NCU07895 N-acetyltransferase domain-containing protein, Neurospora crassa [Q7S881]

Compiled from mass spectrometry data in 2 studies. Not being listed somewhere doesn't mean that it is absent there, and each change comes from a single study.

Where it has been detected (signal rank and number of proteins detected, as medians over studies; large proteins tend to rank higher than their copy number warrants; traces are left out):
* conidia — no. 850 of 3600 (1 study)
* cultured cells — no. 1300 of 3600 (1 study)
* mycelium — no. 1800 of 3600 (1 study)